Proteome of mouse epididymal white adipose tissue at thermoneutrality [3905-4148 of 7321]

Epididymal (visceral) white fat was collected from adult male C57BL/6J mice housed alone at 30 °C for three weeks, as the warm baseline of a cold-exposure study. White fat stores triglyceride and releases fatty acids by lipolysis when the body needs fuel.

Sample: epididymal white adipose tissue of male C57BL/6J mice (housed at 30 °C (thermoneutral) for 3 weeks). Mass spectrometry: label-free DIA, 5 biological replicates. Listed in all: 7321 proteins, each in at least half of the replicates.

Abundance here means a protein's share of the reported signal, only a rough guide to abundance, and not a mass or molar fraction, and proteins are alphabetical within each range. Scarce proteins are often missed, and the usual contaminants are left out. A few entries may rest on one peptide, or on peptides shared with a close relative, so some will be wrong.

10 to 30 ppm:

| gene | description |
| --- | --- |
| Abca6/Abca9 | ATP-binding cassette sub-family A member 6 |
| Abca8b | ABC-type organic anion transporter ABCA8B |
| Abcb1a | ATP-dependent translocase ABCB1 |
| Abcb8 | Mitochondrial potassium channel ATP-binding subunit |
| Acvr1c | Activin receptor type-1C |
| Adam15 | Disintegrin and metalloproteinase domain-containing protein 15 |
| Afg2b | ATPase family gene 2 protein homolog B |
| Agps | Alkyldihydroxyacetonephosphate synthase, peroxisomal |
| Aif1 | Allograft inflammatory factor 1 |
| Aldh8a1 | 2-aminomuconic semialdehyde dehydrogenase |
| Alg9 | Alpha-1,2-mannosyltransferase ALG9 |
| Ankrd44 | Serine/threonine-protein phosphatase 6 regulatory ankyrin repeat subunit B |
| Anxa9 | Annexin A9 |
| Ap1s2 | AP-1 complex subunit sigma-2 |
| Arih2 | E3 ubiquitin-protein ligase ARIH2 |
| Atg16l1 | Autophagy-related protein 16-1 |
| Atp6ap1 | V-type proton ATPase subunit S1 |
| Atraid | All-trans retinoic acid-induced differentiation factor |
| Bcar1 | Breast cancer anti-estrogen resistance protein 1 |
| Brcc3 | Lys-63-specific deubiquitinase BRCC36 |
| Bsdc1 | BSD domain-containing protein 1 |
| C2 | Complement C2 |
| Carm1 | Histone-arginine methyltransferase CARM1 |
| Cbfb | Core-binding factor subunit beta |
| Ccdc47 | PAT complex subunit CCDC47 |
| Ccdc51 | Mitochondrial potassium channel |
| Cd300ld3 | CMRF35-like molecule 3 |
| Cd99l2 | CD99 antigen-like protein 2 |
| Cdc16 | Cell division cycle protein 16 homolog |
| Cdc42bpa/Cdc42bpb | Serine/threonine-protein kinase MRCK alpha |
| Cdk11b | Cyclin-dependent kinase 11B |
| Cggbp1 | CGG triplet repeat-binding protein 1 |
| Chmp2b | Charged multivesicular body protein 2b |
| Ciao2b | Cytosolic iron-sulfur assembly component 2B |
| Ciapin1 | Anamorsin |
| Clgn | Calmegin |
| Clmp | CXADR-like membrane protein |
| Cnot10 | CCR4-NOT transcription complex subunit 10 |
| Cnot3 | CCR4-NOT transcription complex subunit 3 |
| Cnot9 | CCR4-NOT transcription complex subunit 9 |
| Cog2 | Conserved oligomeric Golgi complex subunit 2 |
| Cog4 | Conserved oligomeric Golgi complex subunit 4 |
| Cog5 | Conserved oligomeric Golgi complex subunit 5 |
| Col12a1 | Collagen alpha-1(XII) chain |
| Commd9 | COMM domain-containing protein 9 |
| Coq8a | Atypical kinase COQ8A, mitochondrial |
| Coro2b | Coronin-2B |
| Cox20 | Cytochrome c oxidase assembly protein COX20, mitochondrial |
| Cpox | Oxygen-dependent coproporphyrinogen-III oxidase, mitochondrial |
| Cpsf2 | Cleavage and polyadenylation specificity factor subunit 2 |
| Ctnnbl1 | Beta-catenin-like protein 1 |
| Ctps1 | CTP synthase 1 |
| Cyb5d2 | Neuferricin |
| Daglb | Diacylglycerol lipase-beta |
| Derpc | Decreased expression in renal and prostate cancer protein |
| Dffa | DNA fragmentation factor subunit alpha |
| Dmgdh | Dimethylglycine dehydrogenase, mitochondrial |
| Dnajc1 | DnaJ homolog subfamily C member 1 |
| Dnajc5 | DnaJ homolog subfamily C member 5 |
| Dock5/Dock1 | Dedicator of cytokinesis protein 5 |
| Dolpp1 | Dolichyldiphosphatase 1 |
| Dynlt1 | Dynein light chain Tctex-type 1 |
| Eif1ax | Eukaryotic translation initiation factor 1A, X-chromosomal |
| Eif2b1 | Translation initiation factor eIF2B subunit alpha |
| Elac2 | Zinc phosphodiesterase ELAC protein 2 |
| Elmod2 | ELMO domain-containing protein 2 |
| Enah | Protein enabled homolog |
| Eno2/Eno3 | Gamma-enolase |
| Enpp2 | Autotaxin |
| Eps8 | Epidermal growth factor receptor kinase substrate 8 |
| Exoc6b | Exocyst complex component 6B |
| Exosc3 | Exosome complex component RRP40 |
| Exosc5 | Exosome complex component RRP46 |
| Exosc8 | Exosome complex component RRP43 |
| Fam107b | Protein FAM107B |
| Fam91a1 | Protein FAM91A1 |
| Fbxl20 | F-box/LRR-repeat protein 20 |
| Fcsk | L-fucose kinase |
| Fgfr1 | Fibroblast growth factor receptor 1 |
| Fgfr1op2 | FGFR1 oncogene partner 2 homolog |
| Fhip2a | FHF complex subunit HOOK interacting protein 2A |
| Fxn | Frataxin, mitochondrial |
| Gabarap | Gamma-aminobutyric acid receptor-associated protein |
| Ganc | Neutral alpha-glucosidase C |
| Gas1 | Growth arrest-specific protein 1 |
| Gatad2b | Transcriptional repressor p66-beta |
| Gbp3 | Guanylate-binding protein 3 |
| Get4 | Golgi to ER traffic protein 4 homolog |
| Gfod2 | Glucose-fructose oxidoreductase domain-containing protein 2 |
| Ghr | Growth hormone receptor |
| Glyr1 | Cytokine-like nuclear factor N-PAC |
| Gnl1 | Guanine nucleotide-binding protein-like 1 |
| Golga3 | Golgin subfamily A member 3 |
| Golga7 | Golgin subfamily A member 7 |
| Gp1bb | Platelet glycoprotein Ib beta chain |
| H1-1 | Histone H1.1 |
| Hdac6 | Protein deacetylase HDAC6 |
| Hdgfl3 | Hepatoma-derived growth factor-related protein 3 |
| Hscb | Iron-sulfur cluster co-chaperone protein HscB |
| Hsdl1 | Inactive hydroxysteroid dehydrogenase-like protein 1 |
| Hycc2 | Hyccin 2 |
| Hypk | Huntingtin-interacting protein K |
| Ids | Iduronate 2-sulfatase |
| Impdh1 | Inosine-5'-monophosphate dehydrogenase 1 |
| Inpp5d | Phosphatidylinositol 3,4,5-trisphosphate 5-phosphatase 1 |
| Inppl1 | Phosphatidylinositol 3,4,5-trisphosphate 5-phosphatase 2 |
| Iqsec1 | IQ motif and SEC7 domain-containing protein 1 |
| Irf2bpl | Probable E3 ubiquitin-protein ligase IRF2BPL |
| Irgq | Immunity-related GTPase family Q protein |
| Itch | E3 ubiquitin-protein ligase Itchy |
| Jam3 | Junctional adhesion molecule C |
| Kcmf1 | E3 ubiquitin-protein ligase KCMF1 |
| Klc4 | Kinesin light chain 4 |
| Krtcap2 | Dolichyl-diphosphooligosaccharide--protein glycosyltransferase subunit KCP2 |
| Ktn1 | Kinectin |
| L2hgdh | L-2-hydroxyglutarate dehydrogenase, mitochondrial |
| Lage3 | EKC/KEOPS complex subunit Lage3 |
| Lrrc40 | Leucine-rich repeat-containing protein 40 |
| Marveld1 | MARVEL domain-containing protein 1 |
| Masp1 | Mannan-binding lectin serine protease 1 |
| Mcmbp | Mini-chromosome maintenance complex-binding protein |
| Mcur1 | Mitochondrial calcium uniporter regulator 1 |
| Mettl9 | Protein-L-histidine N-pros-methyltransferase |
| Mff | Mitochondrial fission factor |
| Mfsd10 | Major facilitator superfamily domain-containing protein 10 |
| Mgat1 | Alpha-1,3-mannosyl-glycoprotein 2-beta-N-acetylglucosaminyltransferase |
| Mipep | Mitochondrial intermediate peptidase |
| Mlst8 | Target of rapamycin complex subunit LST8 |
| Mmrn2 | Multimerin-2 |
| Mov10 | Putative helicase MOV-10 |
| Mrc2 | C-type mannose receptor 2 |
| Mrpl24 | Large ribosomal subunit protein uL24m |
| Mrpl49 | Large ribosomal subunit protein mL49 |
| Mrps24 | Small ribosomal subunit protein uS3m |
| mt-Nd2 | NADH-ubiquinone oxidoreductase chain 2 |
| Mtfr1l | Mitochondrial fission regulator 1-like |
| Mtrex | Exosome RNA helicase MTR4 |
| Mttp | Microsomal triglyceride transfer protein large subunit |
| Mtus1 | Microtubule-associated tumor suppressor 1 homolog |
| Mybbp1a | Myb-binding protein 1A |
| Myct1 | Myc target protein 1 |
| Myo3b | Myosin-IIIb |
| Naa35 | N-alpha-acetyltransferase 35, NatC auxiliary subunit |
| Nadk | NAD kinase |
| Ncbp2 | Nuclear cap-binding protein subunit 2 |
| Ncoa5 | Nuclear receptor coactivator 5 |
| Nectin2 | Nectin-2 |
| Nhlrc3 | NHL repeat-containing protein 3 |
| Nme3 | Nucleoside diphosphate kinase 3 |
| Nup43 | Nucleoporin Nup43 |
| Odf2 | Outer dense fiber protein 2 |
| Ogfr | Opioid growth factor receptor |
| Pacs1 | Phosphofurin acidic cluster sorting protein 1 |
| Parp10 | Protein mono-ADP-ribosyltransferase PARP10 |
| Parp4 | Protein mono-ADP-ribosyltransferase PARP4 |
| Parp9 | Protein mono-ADP-ribosyltransferase PARP9 |
| Pbld1 | Phenazine biosynthesis-like domain-containing protein 1 |
| Pdcd4 | Programmed cell death protein 4 |
| Pde12 | 2',5'-phosphodiesterase 12 |
| Pdgfrb | Platelet-derived growth factor receptor beta |
| Pdlim2 | PDZ and LIM domain protein 2 |
| Phykpl | 5-phosphohydroxy-L-lysine phospho-lyase |
| Pih1d1 | PIH1 domain-containing protein 1 |
| Pkn2 | Serine/threonine-protein kinase N2 |
| Plcb1 | 1-phosphatidylinositol 4,5-bisphosphate phosphodiesterase beta-1 |
| Plch1 | 1-phosphatidylinositol 4,5-bisphosphate phosphodiesterase eta-1 |
| Pllp | Plasmolipin |
| Plxnd1 | Plexin-D1 |
| Pml | Protein PML |
| Polr1c | DNA-directed RNA polymerases I and III subunit RPAC1 |
| Ppil3 | Peptidyl-prolyl cis-trans isomerase-like 3 |
| Ppip5k1 | Inositol hexakisphosphate and diphosphoinositol-pentakisphosphate kinase 1 |
| Ppp1r12b | Protein phosphatase 1 regulatory subunit 12B |
| Ppp6c | Serine/threonine-protein phosphatase 6 catalytic subunit |
| Prg2 | Bone marrow proteoglycan |
| Prkag1 | 5'-AMP-activated protein kinase subunit gamma-1 |
| Proc | Vitamin K-dependent protein C |
| Pros1 | Vitamin K-dependent protein S |
| Psmg4 | Proteasome assembly chaperone 4 |
| Ptdss2 | Phosphatidylserine synthase 2 |
| Ptpn1 | Tyrosine-protein phosphatase non-receptor type 1 |
| Pym1 | Partner of Y14 and mago |
| Q3UE31 | Uncharacterized protein KIAA0930 homolog |
| Qpctl | Glutaminyl-peptide cyclotransferase-like protein |
| Rab33b | Ras-related protein Rab-33B |
| Rabgef1 | Rab5 GDP/GTP exchange factor |
| Rint1 | RAD50-interacting protein 1 |
| Rnf11 | RING finger protein 11 |
| Rnf213 | E3 ubiquitin-protein ligase RNF213 |
| Rps6kb1 | Ribosomal protein S6 kinase beta-1 |
| Rptor | Regulatory-associated protein of mTOR |
| Saraf | Store-operated calcium entry-associated regulatory factor |
| Sec11c | Signal peptidase complex catalytic subunit SEC11C |
| Seh1l | Nucleoporin SEH1 |
| Shc1 | SHC-transforming protein 1 |
| Slc35b4 | Nucleotide sugar transporter SLC35B4 |
| Smarca2 | SWI/SNF-related matrix-associated actin-dependent regulator of chromatin subfamily A member 2 |
| Smim8 | Small integral membrane protein 8 |
| Smpdl3a | Cyclic GMP-AMP phosphodiesterase SMPDL3A |
| Smyd5 | Protein-lysine N-trimethyltransferase SMYD5 |
| Snapin | SNARE-associated protein Snapin |
| Snrpf | Small nuclear ribonucleoprotein F |
| Stambp | STAM-binding protein |
| Stard8 | StAR-related lipid transfer protein 8 |
| Stk38 | Serine/threonine-protein kinase 38 |
| Stxbp6 | Syntaxin-binding protein 6 |
| Synm | Synemin |
| Taok2 | Serine/threonine-protein kinase TAO2 |
| Taok3 | Serine/threonine-protein kinase TAO3 |
| Tax1bp1 | Tax1-binding protein 1 homolog |
| Tgfbr3 | Transforming growth factor beta receptor type 3 |
| Thoc5 | THO complex subunit 5 homolog |
| Thoc6 | THO complex subunit 6 homolog |
| Thumpd3 | tRNA (guanine(6)-N(2))-methyltransferase THUMP3 |
| Tmcc3 | Transmembrane and coiled-coil domain protein 3 |
| Tmed1 | Transmembrane emp24 domain-containing protein 1 |
| Tmem160 | Transmembrane protein 160 |
| Tmem238 | Transmembrane protein 238 |
| Tmem87a | Transmembrane protein 87A |
| Tmt1b | Thiol S-methyltransferase TMT1B |
| Tmtc3 | Protein O-mannosyl-transferase TMTC3 |
| Top1 | DNA topoisomerase 1 |
| Tppp2/Tppp3 | Tubulin polymerization-promoting protein family member 2 |
| Tprkb | EKC/KEOPS complex subunit Tprkb |
| Tra2a | Transformer-2 protein homolog alpha |
| Trip12 | E3 ubiquitin-protein ligase TRIP12 |
| Trmt5 | tRNA (guanine(37)-N(1))-methyltransferase |
| Tspan9 | Tetraspanin-9 |
| Tubal3 | Tubulin alpha chain-like 3 |
| Tubb4a | Tubulin beta-4A chain |
| Txnrd3 | Thioredoxin reductase 3 |
| Ubxn7 | UBX domain-containing protein 7 |
| Upk3b | Uroplakin-3b |
| Vcam1 | Vascular cell adhesion protein 1 |
| Vldlr | Very low-density lipoprotein receptor |
| Vnn3 | Vascular non-inflammatory molecule 3 |
| Vps33b | Vacuolar protein sorting-associated protein 33B |
| Vps39 | Vam6/Vps39-like protein |
| Vti1b | Vesicle transport through interaction with t-SNAREs homolog 1B |
| Washc5 | WASH complex subunit 5 |
| Wasl | Actin nucleation-promoting factor WASL |
| Wipi1 | WD repeat domain phosphoinositide-interacting protein 1 |
| Xrn2 | 5'-3' exoribonuclease 2 |
| Xylb | Xylulose kinase |